**PI 18:1_22:5**

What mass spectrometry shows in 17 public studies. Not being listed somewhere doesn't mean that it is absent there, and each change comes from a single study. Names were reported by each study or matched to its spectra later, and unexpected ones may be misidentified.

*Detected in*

  left ventricle (Homo sapiens): 2 studies
  ear skin (Mus musculus): 2 studies
  liver (Mus musculus): 2 studies
  1771 cells (Canis lupus familiaris): 1 study
  17CM98 cells (Canis lupus familiaris): 1 study
  Abram cells (Canis lupus familiaris): 1 study
  Angus cells (Canis lupus familiaris): 1 study
  Bliley cells (Canis lupus familiaris): 1 study
  C2 cells (Canis lupus familiaris): 1 study
  CML10C2 cells (Canis lupus familiaris): 1 study
  CML6M cells (Canis lupus familiaris): 1 study
  CMT12 cells (Canis lupus familiaris): 1 study
  CMT27 cells (Canis lupus familiaris): 1 study
  CTAC cells (Canis lupus familiaris): 1 study
  Cindy-HSA cells (Canis lupus familiaris): 1 study
  D17 cells (Canis lupus familiaris): 1 study
  DH82 cells (Canis lupus familiaris): 1 study
  Den-HSA cells (Canis lupus familiaris): 1 study
  Gracie cells (Canis lupus familiaris): 1 study
  HMPOS cells (Canis lupus familiaris): 1 study
  Jones cells (Canis lupus familiaris): 1 study
  Kinsey cells (Canis lupus familiaris): 1 study
  McKinley cells (Canis lupus familiaris): 1 study
  Moresco cells (Canis lupus familiaris): 1 study
  Nike cells (Canis lupus familiaris): 1 study
  OS24 cells (Canis lupus familiaris): 1 study
  OSA8 cells (Canis lupus familiaris): 1 study
  PARKS cells (Canis lupus familiaris): 1 study
  SB cells (Canis lupus familiaris): 1 study
  STSA-1 cells (Canis lupus familiaris): 1 study
  Tyler1 cells (Canis lupus familiaris): 1 study
  Tyler2 cells (Canis lupus familiaris): 1 study
  Yamane cells (Canis lupus familiaris): 1 study
  whole body (Haemonchus contortus): 1 study
  HEK293 cells (Homo sapiens): 1 study
  tongue (Homo sapiens): 1 study
  A375 cells (Homo sapiens): 1 study
  A549 cells (Homo sapiens): 1 study
  A549 cells (Homo sapiens with Rickettsia parkeri): 1 study
  MDA-MB-231 cells (Homo sapiens): 1 study
  MIA PaCa-2 cells (Homo sapiens): 1 study
  RCC4 cells (Homo sapiens): 1 study
  heart (Mus musculus): 1 study
  adrenal gland (Mus musculus): 1 study
  brown adipose tissue (Mus musculus): 1 study
  kidney (Mus musculus): 1 study
  skeletal muscle (Mus musculus): 1 study
  small intestine (Mus musculus): 1 study
  white adipose tissue (Mus musculus): 1 study
  lung airways (Mus musculus): 1 study
  KPC cells (Mus musculus): 1 study
  CD8+ T cells (Mus musculus): 1 study
  bone marrow-derived macrophages (Mus musculus): 1 study

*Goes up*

  Fads2 knockout vs wild type [adrenal gland of 8-10 week old male C57BL/6J mice]: 2.6x (n=3)
  Fads2 knockout vs wild type [brown adipose tissue of 8-10 week old male C57BL/6J mice]: 3x (n=3)
  Fads2 knockout vs wild type [ear skin of 8-10 week old male C57BL/6J mice]: 2.1x (n=3)
  Fads2 knockout vs wild type [kidney of 8-10 week old male C57BL/6J mice]: 2.7x (n=3)
  Fads2 knockout vs wild type [liver of 8-10 week old male C57BL/6J mice]: 4.2x (n=3)
  Fads2 knockout vs wild type [skeletal muscle of 8-10 week old male C57BL/6J mice]: 2.8x (n=3)
  Fads2 knockout vs wild type [white adipose tissue of 8-10 week old male C57BL/6J mice]: 2.5x (n=3)